Equus caballus RPS27L (40S ribosomal protein S27)

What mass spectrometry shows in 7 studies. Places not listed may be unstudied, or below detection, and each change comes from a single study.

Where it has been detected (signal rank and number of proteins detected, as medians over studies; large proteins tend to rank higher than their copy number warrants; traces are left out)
* articular cartilage — #390 of 3000 (1 study)
* deep digital flexor tendon — #1300 of 3900 (1 study)
* superficial digital flexor tendon — #1500 of 4600 (1 study)
* common digital extensor tendon — #1400 of 3800 (1 study)
* left atrium — #1300 of 3100 (3 studies, 1300 to 2500)
* left ventricle — #1600 of 3600 (2 studies, 1200 to 2100)
* endometrium — #1300 of 2000 (1 study)
* right atrium — #1800 of 3900 (2 studies, 1500 to 2000)
* myofibroblasts — #2000 of 3200 (1 study)
* right ventricle — #2600 of 4600 (1 study)